Title: ING2 – PHD finger protein ING2, Arabidopsis thaliana

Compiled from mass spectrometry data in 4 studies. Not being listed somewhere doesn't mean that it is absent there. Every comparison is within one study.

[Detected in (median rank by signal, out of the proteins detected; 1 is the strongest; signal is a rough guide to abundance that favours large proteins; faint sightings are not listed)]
  seedling: rank 3000 of 6800 (1 study)
  whole plant: rank 6700 of 10000 (1 study)

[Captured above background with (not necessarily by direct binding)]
  histone H2B-TurboID pull-down vs nuclear TurboID-YFP control, in biotin-labelled streptavidin pull-downs from transgenic Arabidopsis thaliana seedlings expressing nuclear TurboID-YFP: 3× (n=3)
  CHR4 pull-down vs YFP alone, in GFP-trap pull-downs from nuclei of Arabidopsis thaliana shoot tissue: 5.3× (n=3)